BOR3 (Probable boron transporter 3) in Arabidopsis thaliana [Q93Z13]

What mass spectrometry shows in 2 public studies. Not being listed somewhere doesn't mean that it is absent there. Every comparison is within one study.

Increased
• carbon starvation vs control with carbon, in atg7 knockout [Arabidopsis thaliana plants]: 2.4-fold (n=4)

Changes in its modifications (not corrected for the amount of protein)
• S689 phosphorylation (Q93Z13): phosphite vs phosphate-starved [Arabidopsis thaliana suspension cell cultures]: 3.2-fold higher (n=3)
• S700 phosphorylation (Q93Z13): phosphite vs phosphate-starved [Arabidopsis thaliana suspension cell cultures]: 3.8-fold higher (n=3)